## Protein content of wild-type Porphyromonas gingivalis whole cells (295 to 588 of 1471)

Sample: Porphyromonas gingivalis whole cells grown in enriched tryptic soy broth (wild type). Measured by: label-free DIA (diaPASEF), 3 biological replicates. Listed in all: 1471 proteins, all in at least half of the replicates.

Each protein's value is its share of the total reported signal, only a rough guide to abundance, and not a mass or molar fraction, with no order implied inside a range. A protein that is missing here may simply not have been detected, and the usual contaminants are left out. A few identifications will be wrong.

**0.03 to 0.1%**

| gene | protein name |
| --- | --- |
| argS | Arginine--tRNA ligase |
| batD | Aerotolerance-related exported protein BatD |
| bcp | thioredoxin-dependent peroxiredoxin |
| clpB | Chaperone protein ClpB |
| clpP | ATP-dependent Clp protease proteolytic subunit |
| cobB | NAD-dependent protein deacylase |
| cutC | PF03932 family protein CutC |
| cysS | Cysteine--tRNA ligase |
| dapA | 4-hydroxy-tetrahydrodipicolinate synthase |
| dapB | 4-hydroxy-tetrahydrodipicolinate reductase |
| dpp11 | Asp/Glu-specific dipeptidyl-peptidase |
| dpp5 | Dipeptidyl-peptidase 5 |
| dppIV | Dipeptidyl peptidase IV |
| efp | Elongation factor P |
| ffh | Signal recognition particle protein |
| folE | GTP cyclohydrolase 1 |
| ftsA | Cell division protein FtsA |
| ftsH | ATP-dependent zinc metalloprotease FtsH |
| ftsY | Signal recognition particle receptor FtsY |
| ftsZ | Cell division protein FtsZ |
| galE | UDP-glucose 4-epimerase |
| glnS | Glutamine--tRNA ligase |
| gltX | Glutamate--tRNA ligase |
| glyQS | Glycine--tRNA ligase |
| gmd | GDP-mannose 4,6-dehydratase |
| greA | Transcription elongation factor GreA |
| grpE | Protein GrpE |
| gslA | Gingipain-sensitive ligand A |
| guaA | GMP synthase [glutamine-hydrolyzing] |
| gyrB | DNA gyrase subunit B |
| hisS | Histidine--tRNA ligase |
| hmuR | TonB-dependent receptor HmuR |
| htpG | Chaperone protein HtpG |
| ileS | Isoleucine--tRNA ligase |
| infB | Translation initiation factor IF-2 |
| lon | Lon protease |
| lpxD | UDP-3-O-acylglucosamine N-acyltransferase |
| lysS | Lysine--tRNA ligase |
| map | Methionine aminopeptidase |
| metG | Methionine--tRNA ligase |
| metK | S-adenosylmethionine synthase |
| mfa2 | Minor fimbrium anchoring subunit Mfa2 |
| mfa3 | Minor fimbrium tip subunit Mfa3 |
| mfd | Transcription-repair-coupling factor |
| miaA1 | tRNA dimethylallyltransferase 1 |
| msrA | Multifunctional fusion protein |
| mtaD | 5-methylthioadenosine/S-adenosylhomocysteine deaminase |
| murA | UDP-N-acetylglucosamine 1-carboxyvinyltransferase |
| murI | Glutamate racemase |
| nadE | Glutamine-dependent NAD(+) synthetase |
| nnrD | Bifunctional NAD(P)H-hydrate repair enzyme |
| nqrA | Na(+)-translocating NADH-quinone reductase subunit A |
| nqrC | Na(+)-translocating NADH-quinone reductase subunit C |
| nqrF | Na(+)-translocating NADH-quinone reductase subunit F |
| nusA | Transcription termination/antitermination protein NusA |
| nusG | Transcription termination/antitermination protein NusG |
| oxyR | Redox-sensitive transcriptional activator OxyR |
| panC | Pantothenate synthetase |
| pdxH | Pyridoxine/pyridoxamine 5'-phosphate oxidase |
| pdxJ | Pyridoxine 5'-phosphate synthase |
| pfp | Pyrophosphate--fructose 6-phosphate 1-phosphotransferase |
| pgi | Glucose-6-phosphate isomerase |
| PGN_0010 | Probable L-threonine-O-3-phosphate decarboxylase |
| PGN_0039 | beta-N-acetylhexosaminidase |
| PGN_0054 | Thoeris protein ThsB TIR-like domain-containing protein |
| PGN_0082 | Probable transcriptional regulator AraC family |
| PGN_0084 | DNA topoisomerase |
| PGN_0087 | ATP-binding protein |
| PGN_0096 | Aspartokinase |
| PGN_0097 | Putative cell-division ATP-binding protein |
| PGN_0120 | Thioredoxin domain-containing protein |
| PGN_0122 | 28 kDa outer membrane protein Omp28 |
| PGN_0125 | D-isomer specific 2-hydroxyacid dehydrogenase family protein |
| PGN_0136 | DUF4831 domain-containing protein |
| PGN_0138 | DUF3127 domain-containing protein |
| PGN_0150 | RNA helicase |
| PGN_0151 | DUF3108 domain-containing protein |
| PGN_0170 | asparaginase |
| PGN_0175 | Pyridoxal phosphate homeostasis protein |
| PGN_0178 | DUF3575 domain-containing protein |
| PGN_0192 | DUF2723 domain-containing protein |
| PGN_0196 | Xanthine/uracil permease |
| PGN_0200 | TraB/GumN family protein |
| PGN_0202 | Probable leucine aminopeptidase |
| PGN_0208 | Peptidyl-prolyl cis-trans isomerase |
| PGN_0229 | Putative DNA-binding protein histone-like family |
| PGN_0234 | UDP-N-acetylglucosamine 2-epimerase (non-hydrolyzing) |
| PGN_0254 | Putative ParB chromosome partitioning protein |
| PGN_0255 | Putative ParA chromosome partitioning protein |
| PGN_0261 | Sigma-54-dependent transcriptional regulator |
| PGN_0290 | Minor fimbrium tip subunit MfA4 |
| PGN_0291 | Minor fimbrium subunit Mfa5 |
| PGN_0295 | C-terminal domain of Arg-and Lys-gingipain proteinase |
| PGN_0296 | DUF6242 domain-containing protein |
| PGN_0298 | Isoprenyl transferase |
| PGN_0300 | Cationic outer membrane protein OmpH |
| PGN_0323 | Outer membrane protein beta-barrel domain-containing protein |
| PGN_0341 | Right-handed parallel beta-helix repeat-containing protein |
| PGN_0359 | Putative ABC transporter permease protein |
| PGN_0367 | Exodeoxyribonuclease III |
| PGN_0375 | Phosphoribulose/uridine kinase |
| PGN_0391 | PDZ domain-containing protein |
| PGN_0400 | Outer membrane protein beta-barrel domain-containing protein |
| PGN_0411 | Thiol-disulfide interchange protein |
| PGN_0424 | Putative HIT family protein |
| PGN_0426 | Outer membrane protein beta-barrel domain-containing protein |
| PGN_0427 | Putative glycosyl hydrolase |
| PGN_0449 | DUF6249 domain-containing protein |
| PGN_0456 | methylmalonyl-CoA mutase |
| PGN_0458 | T9SS C-terminal target domain-containing protein |
| PGN_0462 | Probable haloacid dehalogenase-like hydrolase |
| PGN_0463 | TonB-dependent receptor |
| PGN_0487 | FtsK/SpoIIIE family cell division protein |
| PGN_0504 | Methylmalonyl-CoA decarboxylase beta subunit |
| PGN_0509 | Immunoreactive 84 kDa antigen |
| PGN_0516 | Putative DnaK suppressor protein |
| PGN_0530 | Protein BatD |
| PGN_0531 | Putative von Willebrand factor type A |
| PGN_0534 | nicotinate-nucleotide diphosphorylase (carboxylating) |
| PGN_0544 | 3-deoxy-D-manno-octulosonic acid transferase |
| PGN_0546 | Glucose-1-phosphate thymidylyltransferase |
| PGN_0556 | Putative cobalamin biosynthesis-related protein |
| PGN_0566 | Probable thioesterase protein |
| PGN_0632 | Glutamyl-tRNA amidotransferase |
| PGN_0654 | Lipoprotein |
| PGN_0657 | Lipoprotein |
| PGN_0660 | Alkyl hydroperoxide reductase C |
| PGN_0661 | Alkyl hydroperoxide reductase F subunit |
| PGN_0663 | Nucleotide modification associated domain-containing protein |
| PGN_0666 | SPOR domain-containing protein |
| PGN_0668 | RNA-binding protein |
| PGN_0673 | Probable biopolymer transport protein |
| PGN_0675 | DJ-1/PfpI domain-containing protein |
| PGN_0680 | Signal peptide peptidase SppA 67K type |
| PGN_0692 | phosphoserine phosphatase |
| PGN_0704 | Putative tonB-linked outer membrane receptor |
| PGN_0711 | Putative oxidoreductase short chain dehydrogenase/reductase family |
| PGN_0722 | Hemerythrin-like domain-containing protein |
| PGN_0744 | Peptidyl-prolyl cis-trans isomerase |
| PGN_0758 | PEGA domain-containing protein |
| PGN_0762 | PASTA domain-containing protein |
| PGN_0764 | Riboflavin synthase |
| PGN_0772 | Probable tRNA/rRNA methyltransferase |
| PGN_0773 | Aldoketomutase |
| PGN_0789 | Uncharacterized protein |
| PGN_0803 | Biopolymer transporter ExbD |
| PGN_0808 | Probable isoprenyl synthetase |
| PGN_0809 | Protein TonB |
| PGN_0830 | Meso-diaminopimelate D-dehydrogenase |
| PGN_0852 | Immunoreactive 47 kDa antigen |
| PGN_0860 | Porin |
| PGN_0874 | Chromosome segregation protein SMC |
| PGN_0890 | Putative TonB-dependent outer membrane receptor protein |
| PGN_0891 | Dioxygenase |
| PGN_0893 | Fumarate hydratase class I |
| PGN_0912 | TPR domain protein |
| PGN_0968 | DUF4252 domain-containing protein |
| PGN_0972 | TPR domain protein |
| PGN_0988 | Uncharacterized protein |
| PGN_0990 | Iron-sulfur cluster carrier protein |
| PGN_1004 | Putative ABC transporter ATP-binding protein |
| PGN_1005 | Probable ABC transporter permease protein |
| PGN_1010 | DUF5020 domain-containing protein |
| PGN_1032 | Uncharacterized protein |
| PGN_1038 | Pyruvoyl-dependent arginine decarboxylase AaxB |
| PGN_1052 | 2-amino-4-hydroxy-6-hydroxymethyldihydropteridine diphosphokinase |
| PGN_1112 | PhoH-like protein |
| PGN_1125 | NfeD-like C-terminal domain-containing protein |
| PGN_1139 | Polyketide cyclase |
| PGN_1158 | Uridine phosphorylase |
| PGN_1163 | Thioesterase domain-containing protein |
| PGN_1170 | D-lysine 5,6-aminomutase beta subunit |
| PGN_1171 | Coenzyme A transferase beta subunit |
| PGN_1200 | ATPase AAA family |
| PGN_1219 | Pseudouridine synthase |
| PGN_1220 | Adenylosuccinate lyase |
| PGN_1221 | Corrinoid adenosyltransferase |
| PGN_1230 | Uncharacterized protein |
| PGN_1232 | Thioredoxin reductase |
| PGN_1238 | DUF4369 domain-containing protein |
| PGN_1252 | Iron-containing alcohol dehydrogenase |
| PGN_1321 | Secretion system C-terminal sorting domain-containing protein |
| PGN_1343 | Probable ABC transporter ATP-binding protein |
| PGN_1347 | Putative TonB-dependent receptor exported protein |
| PGN_1350 | Nitroreductase domain-containing protein |
| PGN_1354 | Outer membrane lipoprotein BamD-like domain-containing protein |
| PGN_1356 | RNA polymerase Rpb6 |
| PGN_1366 | Peptidase M3A/M3B catalytic domain-containing protein |
| PGN_1416 | Probable lysyl endopeptidase |
| PGN_1443 | carbamoyl-phosphate synthase (glutamine-hydrolyzing) |
| PGN_1445 | Putative amidophosphoribosyltransferase |
| PGN_1449 | Inosine-5'-monophosphate dehydrogenase |
| PGN_1480 | TIGR00341 family protein |
| PGN_1485 | Preprotein translocase subunit YajC |
| PGN_1506 | Major facilitator superfamily domain-containing protein 1 |
| PGN_1514 | Outer membrane protein |
| PGN_1524 | Capsule biosynthesis protein CapM |
| PGN_1535 | Lipoprotein |
| PGN_1544 | DUF4878 domain-containing protein |
| PGN_1605 | SIMPL domain-containing protein |
| PGN_1611 | Internalin |
| PGN_1616 | Histidine kinase |
| PGN_1631 | Piutative DNA-binding protein histone-like family |
| PGN_1637 | Putative methenyltetrahydrofolate cyclohydrolase |
| PGN_1638 | Histidine ammonia-lyase |
| PGN_1641 | Arginine/ornithine transport system ATPase |
| PGN_1643 | DUF1573 domain-containing protein |
| PGN_1646 | Serine--tRNA ligase |
| PGN_1678 | DUF2795 domain-containing protein |
| PGN_1685 | NADP-dependent malate dehydrogenase |
| PGN_1694 | Putative alanyl dipeptidyl peptidase |
| PGN_1697 | Outer membrane protein beta-barrel domain-containing protein |
| PGN_1735 | DUF4270 domain-containing protein |
| PGN_1736 | starch synthase |
| PGN_1759 | V-type ATP synthase subunit I |
| PGN_1760 | Putative v-type ATPase subunit D |
| PGN_1764 | Putative v-type ATPase subunit E |
| PGN_1767 | Immunoreactive 46 kDa antigen |
| PGN_1776 | Peptidyl-dipeptidase |
| PGN_1781 | Putative tRNA:rRNA methyltransferase |
| PGN_1785 | Putative DNA polymerase III epsilon chain |
| PGN_1791 | Flavodoxin |
| PGN_1806 | PNPLA domain-containing protein |
| PGN_1808 | Fimbrial subunit protein C-terminal domain-containing protein |
| PGN_1816 | Lipoprotein |
| PGN_1834 | DUF6819 domain-containing protein |
| PGN_1884 | Probable alkaline phosphatase |
| PGN_1943 | Putative polyprenyl synthetase |
| PGN_1946 | Signal peptidase I |
| PGN_1963 | Uncharacterized protein |
| PGN_1966 | CRISPR associated protein Cas6 C-terminal domain-containing protein |
| PGN_1976 | DUF5117 domain-containing protein |
| PGN_1980 | Putative NADPH-dependent glutamate synthase |
| PGN_1981 | FAD-binding FR-type domain-containing protein |
| PGN_1990 | C4-type zinc ribbon domain-containing protein |
| PGN_1994 | Phage holin family protein |
| PGN_2031 | L-serine dehydratase |
| PGN_2040 | Hemolysin secretion protein D |
| PGN_2041 | Putative alkaline protease AprF |
| PGN_2043 | Probable transcriptional regulatory protein PGN_2043 |
| PGN_2055 | Putative 4-hydroxythreonine-4-phosphate dehydrogenase |
| PGN_2070 | Alpha-2-macroglobulin domain-containing protein |
| PGN_2071 | 2-dehydropantoate 2-reductase |
| PGN_2072 | ABC transporter ATP-binding protein |
| PGN_2080 | GLUG domain-containing protein |
| porN | Por secretion system protein porN/gldN |
| porU | Por secretion system protein porU |
| porW | Por secretion system protein porW/sprE |
| ppk | Polyphosphate kinase |
| proS | Proline--tRNA ligase |
| purA | Adenylosuccinate synthetase |
| purH | Bifunctional purine biosynthesis protein PurH |
| purL | Phosphoribosylformylglycinamidine synthase |
| pyrF | Orotidine 5'-phosphate decarboxylase |
| pyrG | CTP synthase |
| pyrH | Uridylate kinase |
| pyrI | Aspartate carbamoyltransferase regulatory chain |
| queA | S-adenosylmethionine:tRNA ribosyltransferase-isomerase |
| rbfA | Ribosome-binding factor A |
| recA | Protein RecA |
| recQI | DNA helicase |
| ribBA | Riboflavin biosynthesis protein RibBA |
| rnfB | Ion-translocating oxidoreductase complex subunit B |
| rnfE | Ion-translocating oxidoreductase complex subunit E |
| rnr | Ribonuclease R |
| rny | Ribonuclease Y |
| rplW | Large ribosomal subunit protein uL23 |
| rpmG | Large ribosomal subunit protein bL33 |
| rpmH | Large ribosomal subunit protein bL34 |
| rpmI | Large ribosomal subunit protein bL35 |
| rpoD | RNA polymerase sigma factor RpoD |
| rpsQ | Small ribosomal subunit protein uS17 |
| ruvA | Holliday junction branch migration complex subunit RuvA |
| secE | Protein translocase subunit SecE |
| secY | Protein translocase subunit SecY |
| traN | Conserved protein found in conjugate transposon TraN |
| trpS | Tryptophan--tRNA ligase |
| valS | Valine--tRNA ligase |
| wbpB | Lipopolysaccharide biosynthesis protein WbpB |
| yidC | Membrane protein insertase YidC |

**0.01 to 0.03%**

| gene | protein name |
| --- | --- |
| adk | Adenylate kinase |
| bioD | ATP-dependent dethiobiotin synthetase BioD |
| fimE | Major fimbrium tip subunit FimE |
| PGN_0256 | Hydrolase |
| PGN_0482 | Probable immunoreactive 23 kDa antigen |
| PGN_0485 | Lipocalin-like domain-containing protein |
| PGN_0837 | GLPGLI family protein |
| PGN_0928 | SIR2-like domain-containing protein |
| PGN_1154 | DUF4290 domain-containing protein |
| PGN_1523 | Putative polysaccharide export outer membrane protein |
| PGN_1749 | Probable NADPH-quinone reductase |
| PGN_1888 | 4-hydroxybutyrate CoA-transferase |
| PGN_1978 | START-like domain-containing protein |
| PGN_2026 | Putative abortive infection protein |